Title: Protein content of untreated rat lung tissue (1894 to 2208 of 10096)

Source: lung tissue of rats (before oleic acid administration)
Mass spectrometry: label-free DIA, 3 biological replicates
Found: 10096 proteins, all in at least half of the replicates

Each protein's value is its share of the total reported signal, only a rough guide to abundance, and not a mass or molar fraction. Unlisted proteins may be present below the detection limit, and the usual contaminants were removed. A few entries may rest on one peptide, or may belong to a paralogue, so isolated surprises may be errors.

rank	gene	protein	share (ppm)
1894	Snx17	Sorting nexin-17	56
1895	Camk2g	Calcium/calmodulin-dependent protein kinase type II subunit gamma	56
1896	Phyhipl	Phytanoyl-CoA hydroxylase-interacting protein-like	56
1897	Nup93	Nuclear pore complex protein Nup93	56
1898	Evpl	Envoplakin	55
1899	Atp6v1d	V-type proton ATPase subunit D	55
1900	Smc3	Structural maintenance of chromosomes protein 3	55
1901	Eps15l1	Epidermal growth factor receptor pathway substrate 15-like 1	55
1902	Dlg1	Disks large homolog 1	55
1903	Tpr	Nucleoprotein TPR	55
1904	Olfml3	Olfactomedin-like protein 3	55
1905	Ndufs8	NADH dehydrogenase [ubiquinone] iron-sulfur protein 8, mitochondrial	55
1906	Tubb1	Tubulin beta chain	55
1907	Serpinf2	Serpin family F member 2	55
1908	Ndufs5	NADH dehydrogenase [ubiquinone] iron-sulfur protein 5	55
1909	Rdh10	Retinol dehydrogenase 10	55
1910	Myo1g	Myosin IG	55
1911	Camp	Cathelicidin antimicrobial peptide	55
1912	Pdcl3	Phosducin-like protein 3	55
1913	Drg2	Developmentally regulated GTP binding protein 2	55
1914	Ei24	Etoposide-induced protein 2.4 homolog	55
1915	Pir	Pirin	55
1916	Mgll	Monoglyceride lipase	55
1917	Hid1	HID1 domain containing	55
1918	Sugt1	Protein SGT1 homolog	55
1919	Ap3m1	AP-3 complex subunit mu-1	55
1920	Itga8	Integrin subunit alpha 8	55
1921	Psmb9	Proteasome subunit beta type-9	55
1922	Mark3	MAP/microtubule affinity-regulating kinase 3	55
1923	Sec24d	SEC24 homolog D, COPII coat complex component	55
1924	Cldn18	Claudin-18	54
1925	Acap2	Arf-GAP with coiled-coil, ANK repeat and PH domain-containing protein 2	54
1926	Elp1	Elongator complex protein 1	54
1927	Fbl	rRNA 2'-O-methyltransferase fibrillarin	54
1928	Rtca	RNA 3'-terminal phosphate cyclase	54
1929	Ipo7	Importin 7	54
1930	Pfkfb2	6-phosphofructo-2-kinase/fructose-2,6-bisphosphatase 2	54
1931	Tp53i11	Tumor protein p53-inducible protein 11	54
1932	Samhd1	Deoxynucleoside triphosphate triphosphohydrolase SAMHD1	54
1933	Rock2	Rho-associated protein kinase 2	54
1934	Farsb	Phenylalanine--tRNA ligase beta subunit	54
1935	Adsl	Adenylosuccinate lyase	54
1936	Sdcbp	Syntenin-1	54
1937	Tsr2	Pre-rRNA-processing protein TSR2 homolog	54
1938	Exoc7	Exocyst complex component 7	54
1939	Gimap8	GTPase IMAP family member 8	54
1940	Ybx3	Y-box-binding protein 3	54
1941	Cpt1a	Carnitine O-palmitoyltransferase 1, liver isoform	54
1942	Srp68	Signal recognition particle subunit SRP68	54
1943	Rnps1	RNA-binding protein with serine-rich domain 1	54
1944	Ranbp3	RAN binding protein 3	54
1945	Coa3	Cytochrome c oxidase assembly factor 3	54
1946	Srpra	SRP receptor subunit alpha	54
1947	Selenop	Selenoprotein P	54
1948	Lmnb2	Lamin B2	53
1949	Ndufs6	NADH dehydrogenase [ubiquinone] iron-sulfur protein 6, mitochondrial	53
1950	Ddx23	RNA helicase	53
1951	Ndufv2	NADH dehydrogenase [ubiquinone] flavoprotein 2, mitochondrial	53
1952	Sspn	Sarcospan	53
1953	Rabif	Guanine nucleotide exchange factor MSS4	53
1954	Vamp7	Vesicle-associated membrane protein 7	53
1955	Gusb	Beta-glucuronidase	53
1956	Gcn1	GCN1 activator of EIF2AK4	53
1957	Timm13	Mitochondrial import inner membrane translocase subunit Tim13	53
1958	Trappc2l	Trafficking protein particle complex subunit 2-like protein	53
1959	Elmo1	Engulfment and cell motility 1	53
1960	Ripor2	Rho family-interacting cell polarization regulator 2	53
1961	Guk1	guanylate kinase	53
1962	Ift25	Intraflagellar transport 25	53
1963	Nqo2	Ribosyldihydronicotinamide dehydrogenase [quinone]	53
1964	Ncstn	Nicastrin	53
1965	Cybb	Cytochrome b-245 heavy chain	53
1966	Gmfg	Glia maturation factor gamma	53
1967	Srl	Sarcalumenin	53
1968	Ano10	Anoctamin	53
1969	Tns2	Tensin 2	53
1970	Sec24b	SEC24 homolog B, COPII coat complex component	53
1971	Snx9	Sorting nexin 9	53
1972	Dock11	Dedicator of cytokinesis 11	53
1973	Snf8	Vacuolar-sorting protein SNF8	53
1974	Hectd4	HECT domain E3 ubiquitin protein ligase 4	53
1975	Ipo9	Importin 9	53
1976	Ppm1f	Protein phosphatase 1F	53
1977	Sec61gl2	Protein transport protein Sec61 subunit gamma	53
1978	Serpinb8	Serpin family B member 8	53
1979	Trappc6b	Trafficking protein particle complex subunit 6B	53
1980	Ube2h	E2 ubiquitin-conjugating enzyme	53
1981	Rab2b	RAB2B, member RAS oncogene family	52
1982	Copg2	Coatomer subunit gamma-2	52
1983	Lgals3bp	Galectin-3-binding protein	52
1984	Ttn	Titin	52
1985	Tap1	Antigen peptide transporter 1	52
1986	Pds5b	Sister chromatid cohesion protein PDS5 homolog B	52
1987	Tacstd2	Tumor-associated calcium signal transducer 2	52
1988	Lrrc47	Leucine rich repeat containing 47	52
1989	Ldb3	LIM domain binding 3	52
1990	Nae1	NEDD8-activating enzyme E1 regulatory subunit	52
1991	Atp6ap1	V-type proton ATPase subunit S1	52
1992	Fxr1	RNA-binding protein FXR1	52
1993	Strip1	Striatin-interacting protein 1	52
1994	Lcn2	Neutrophil gelatinase-associated lipocalin	52
1995	Ilvbl	2-hydroxyacyl-CoA lyase 2	52
1996	Swap70	Switching B-cell complex subunit SWAP70	52
1997	Arfip1	Arfaptin-1	52
1998	Sp100	SP100 nuclear antigen	52
1999	Dock6	Dedicator of cytokinesis 6	52
2000	Gclc	Glutamate--cysteine ligase catalytic subunit	52
2001	Acads	Short-chain specific acyl-CoA dehydrogenase, mitochondrial	52
2002	Cd2ap	CD2-associated protein	52
2003	Agrn	Agrin	52
2004	Cops6	COP9 signalosome complex subunit 6	52
2005	Mob2	MOB kinase activator 2	52
2006	Ppp2r5c	Serine/threonine-protein phosphatase 2A 56 kDa regulatory subunit	51
2007	Epb41	Protein 4.1	51
2008	Uba5	Ubiquitin-like modifier-activating enzyme 5	51
2009	Galt	Galactose-1-phosphate uridylyltransferase	51
2010	P4ha1	Prolyl 4-hydroxylase subunit alpha-1	51
2011	Mrc1	Mannose receptor, C type 1	51
2012	Nat2	Arylamine N-acetyltransferase 2	51
2013	Obp3	Alpha-2u globulin PGCL4	51
2014	Mpp2	MAGUK p55 subfamily member 2	51
2015	Alox5	Polyunsaturated fatty acid 5-lipoxygenase	51
2016	Fmnl1	Formin-like 1	51
2017	Col3a1	Collagen alpha-1(III) chain	51
2018	Esd	S-formylglutathione hydrolase	51
2019	Gstz1	Maleylacetoacetate isomerase	51
2020	Mtarc2	Mitochondrial amidoxime reducing component 2	51
2021	Rap2a	Ras-related protein Rap-2	51
2022	Pfdn2	Prefoldin subunit 2	51
2023	Bms1	BMS1 ribosome biogenesis factor	51
2024	C8a	Complement C8 alpha chain	51
2025	Asl	Argininosuccinate lyase	51
2026	Arglu1	Arginine and glutamate-rich protein 1	51
2027	Acp6	acid phosphatase	51
2028	Rab3b	Ras-related protein Rab-3B	50
2029	Stat6	Signal transducer and activator of transcription	50
2030	Mrc2	C-type mannose receptor 2	50
2031	Csnk2a1	Casein kinase II subunit alpha	50
2032	Bicd2	BICD cargo adaptor 2	50
2033	Cpm	Carboxypeptidase M	50
2034	Rbm17	Splicing factor 45	50
2035	Anapc2	Anaphase-promoting complex subunit 2	50
2036	Eif2b3	Translation initiation factor eIF2B subunit gamma	50
2037	Agfg1	Arf-GAP domain and FG repeat-containing protein 1	50
2038	Fbxw17	F-box and WD-40 domain protein 17	50
2039	Capn5	Calpain-5	50
2040	Adpgk	ADP-dependent glucokinase	50
2041	Txndc5	protein disulfide-isomerase	50
2042	Preb	Guanine nucleotide-exchange factor SEC12	50
2043	Ube2k	E2 ubiquitin-conjugating enzyme	50
2044	Cdv3	Protein CDV3 homolog	50
2045	Map1b	Microtubule-associated protein 1B	50
2046	Crym	Ketimine reductase mu-crystallin	50
2047	Flii	FLII, actin remodeling protein	50
2048	Cbr3	Carbonyl reductase [NADPH] 3	50
2049	Stx3	Syntaxin-3	50
2050	Sgce	Epsilon-sarcoglycan	50
2051	Tsnax	Translin-associated protein X	50
2052	Prpf3	U4/U6 small nuclear ribonucleoprotein Prp3	50
2053	Fuca1	Tissue alpha-L-fucosidase	50
2054	Nudcd3	NudC domain containing 3	50
2055	Wbp2	WW domain-binding protein 2	50
2056	Ro60	Ro60, Y RNA binding protein	50
2057	Ranbp2	RAN binding protein 2	49
2058	Cul3	Cullin-3	49
2059	Gabpa	GA binding protein transcription factor subunit alpha	49
2060	Dnajb4	DnaJ heat shock protein family (Hsp40) member B4	49
2061	Cops2	COP9 signalosome complex subunit 2	49
2062	Plek	Pleckstrin	49
2063	Gstm5	Glutathione S-transferase Mu 5	49
2064	Ppil1	Peptidyl-prolyl cis-trans isomerase	49
2065	Nop56	Nucleolar protein 56	49
2066	Srsf11	Serine and arginine rich splicing factor 11	49
2067	Rnmt	mRNA cap guanine-N(7) methyltransferase	49
2068	Scaf8	SR-related and CTD-associated factor 8	49
2069	Tiprl	TIP41-like protein	49
2070	Fkbp7	peptidylprolyl isomerase	49
2071	Cnot1	CCR4-NOT transcription complex, subunit 1	49
2072	Glrx5	Glutaredoxin 5	49
2073	Gpn2	GPN-loop GTPase 2	49
2074	Cobll1	Cordon-bleu WH2 repeat protein-like 1	49
2075	Col1a2	Collagen alpha-2(I) chain	49
2076	Nagk	N-acetyl-D-glucosamine kinase	49
2077	Tollip	Toll-interacting protein	49
2078	Cstf2t	Cleavage stimulation factor subunit 2, tau variant	49
2079	Cd81	CD81 antigen	49
2080	Wasl	Actin nucleation-promoting factor WASL	49
2081	Raly	RALY heterogeneous nuclear ribonucleoprotein	49
2082	Ctss	Cathepsin S	49
2083	Exoc2	Exocyst complex component 2	48
2084	Safb	Scaffold attachment factor B1	48
2085	Abl1	Tyrosine-protein kinase	48
2086	Pfkm	ATP-dependent 6-phosphofructokinase, muscle type	48
2087	Trim25	Tripartite motif-containing 25	48
2088	Gak	Cyclin-G-associated kinase	48
2089	Gypc	Glycophorin-C	48
2090	Dlgap4	Disks large-associated protein 4	48
2091	Ube2l6	Ubiquitin/ISG15-conjugating enzyme E2 L6	48
2092	Rer1	Protein RER1	48
2093	Ybx1	Y-box-binding protein 1	48
2094	Ppp2r5d	Serine/threonine-protein phosphatase 2A 56 kDa regulatory subunit	48
2095	Phf5a	PHD finger-like domain-containing protein 5A	48
2096	Pcbd1	Pterin-4-alpha-carbinolamine dehydratase	48
2097	Lrpap1	Alpha-2-macroglobulin receptor-associated protein	48
2098	Tacc1	Transforming, acidic coiled-coil containing protein 1	48
2099	Rap1gds1	Rap1 GTPase-GDP dissociation stimulator 1	48
2100	Emc1	ER membrane protein complex subunit 1	48
2101	Plxnb2	Plexin B2	48
2102	Scrn3	Secernin 3	48
2103	Glyr1	Cytokine-like nuclear factor N-PAC	48
2104	Rtkn2	Rhotekin 2	48
2105	Ddx46	Probable ATP-dependent RNA helicase DDX46	48
2106	Nup54	Nuclear pore complex protein Nup54	48
2107	Mcm5	DNA replication licensing factor MCM5	48
2108	Gpnmb	Transmembrane glycoprotein NMB	48
2109	Ctsg	Cathepsin G	47
2110	Stfa2	Stefin A2	47
2111	Npepl1	Aminopeptidase-like 1	47
2112	Kpna6	Importin subunit alpha	47
2113	Slc30a7	Zinc transporter 7	47
2114	Gmppa	Mannose-1-phosphate guanylyltransferase regulatory subunit alpha	47
2115	Stat5b	Signal transducer and activator of transcription 5B	47
2116	Cdc42bpg	non-specific serine/threonine protein kinase	47
2117	Luc7l2	LUC7-like 2 pre-mRNA splicing factor	47
2118	Nbeal2	Neurobeachin-like 2	47
2119	Thnsl2	Threonine synthase-like 2	47
2120	Pglyrp2	Peptidoglycan recognition protein 2	47
2121	Rhd	Blood group Rh(D) polypeptide	47
2122	Plekha2	Pleckstrin homology domain containing A2	47
2123	Fblim1	Filamin binding LIM protein 1	47
2124	Cox4i1	Cytochrome c oxidase subunit 4 isoform 1, mitochondrial	47
2125	Sptb	Spectrin beta chain	47
2126	Arhgef12	Rho guanine nucleotide exchange factor 12	47
2127	Pdk1	[Pyruvate dehydrogenase (acetyl-transferring)] kinase isozyme 1, mitochondrial	47
2128	Itih1	Inter-alpha-trypsin inhibitor heavy chain H1	47
2129	Pfkp	ATP-dependent 6-phosphofructokinase, platelet type	47
2130	Ptprm	protein-tyrosine-phosphatase	47
2131	Dctn4	Dynactin subunit 4	47
2132	Nploc4	Nuclear protein localization protein 4 homolog	47
2133	Septin6	Septin	47
2134	Aak1	AP2-associated protein kinase 1	46
2135	Rangap1	RAN GTPase activating protein 1	46
2136	Ap3d1	Adaptor related protein complex 3 subunit delta 1	46
2137	Ermp1	Endoplasmic reticulum metallopeptidase 1	46
2138	Cyth3	Cytohesin-3	46
2139	Dhfr	Dihydrofolate reductase	46
2140	Mt-nd3	NADH-ubiquinone oxidoreductase chain 3	46
2141	Lancl2	LanC lantibiotic synthetase component C-like 2 (Bacterial)	46
2142	Mtor	Serine/threonine-protein kinase mTOR	46
2143	Gstt1	Glutathione S-transferase theta-1	46
2144	Snx18	Sorting nexin	46
2145	Mcpt2	Mast cell protease 2	46
2146	Ubr4	E3 ubiquitin-protein ligase UBR4	46
2147	Asph	Aspartate-beta-hydroxylase	46
2148	Fnbp1l	Formin-binding protein 1-like	46
2149	Ank2	Ankyrin 2	46
2150	Thsd1	Thrombospondin type 1 domain containing 1	46
2151	Phc3	Polyhomeotic homolog 3	46
2152	Gls	Glutaminase kidney isoform, mitochondrial	46
2153	Mtmr2	Myotubularin-related protein 2	46
2154	Pdhx	Dihydrolipoamide acetyltransferase component of pyruvate dehydrogenase complex	46
2155	Skic3	SKI3 subunit of superkiller complex	46
2156	Lrba	LPS responsive beige-like anchor protein	46
2157	Degs1	Sphingolipid delta(4)-desaturase DES1	46
2158	Bak1	BCL2-antagonist/killer 1	46
2159	Epb41l1	Band 4.1-like protein 1	46
2160	Pals1	Protein PALS1	46
2161	Nup205	Nucleoporin 205	46
2162	Nup50	Nuclear pore complex protein Nup50	46
2163	Acad8	Acyl-CoA dehydrogenase family, member 8	46
2164	Prrc2c	Proline-rich coiled-coil 2C	46
2165	Serpind1	Heparin cofactor 2	46
2166	Exoc5	Exocyst complex component 5	46
2167	Tbc1d10a	TBC1 domain family, member 10a	45
2168	Nectin2	Nectin cell adhesion molecule 2	45
2169	Ampd3	AMP deaminase 3	45
2170	Git2	ARF GTPase-activating protein GIT2	45
2171	Fkbp15	peptidylprolyl isomerase	45
2172	Il33	Interleukin-33	45
2173	Atp8a1	Phospholipid-transporting ATPase	45
2174	Ctla2a	Cytotoxic T lymphocyte-associated protein 2 alpha	45
2175	Fahd2a	Oxaloacetate tautomerase Fahd2a, mitochondrial	45
2176	Podxl	Podocalyxin	45
2177	Gns	N-acetylglucosamine-6-sulfatase	45
2178	ENSRNOG00000066971	Ig-like domain-containing protein	45
2179	Brox	BRO1 domain-containing protein BROX	45
2180	Cnpy3	Canopy FGF signaling regulator 3	45
2181	Unc45a	Protein unc-45 homolog A	45
2182	Abca3	Phospholipid-transporting ATPase ABCA3	45
2183	Mcm2	DNA replication licensing factor MCM2	45
2184	Plekho2	Pleckstrin homology domain containing O2	45
2185	Dusp3	Dual specificity protein phosphatase	45
2186	Rab12	Ras-related protein Rab-12	45
2187	Ide	Insulin-degrading enzyme	45
2188	Stx6	Syntaxin-6	45
2189	Rpia	ribose-5-phosphate isomerase	45
2190	Kank4	KN motif and ankyrin repeat domains 4	45
2191	Nlrx1	NLR family member X1	45
2192	Vps36	Vacuolar protein-sorting-associated protein 36	45
2193	F12	Coagulation factor XII	45
2194	Slc39a7	Zinc transporter SLC39A7	45
2195	Upp1	Uridine phosphorylase	45
2196	Arhgap29	Rho GTPase-activating protein 29	45
2197	Gde1	Glycerophosphodiester phosphodiesterase 1	45
2198	Abhd11	sn-1-specific diacylglycerol lipase ABHD11	45
2199	Wasf2	Wiskott-Aldrich syndrome protein family member	45
2200	Uchl3	Ubiquitin carboxyl-terminal hydrolase isozyme L3	45
2201	Ndufs7	NADH dehydrogenase [ubiquinone] iron-sulfur protein 7, mitochondrial	45
2202	Ddx21	Nucleolar RNA helicase 2	45
2203	Stxbp2	Syntaxin-binding protein 2	45
2204	Ppp2r5e	Serine/threonine-protein phosphatase 2A 56 kDa regulatory subunit	45
2205	Ptp4a1	Protein tyrosine phosphatase type IVA 1	45
2206	Atp6v1c1	V-type proton ATPase subunit C 1	45
2207	Ap3b1	AP-3 complex subunit beta	45
2208	Tram1	Translocating chain-associated membrane protein 1	44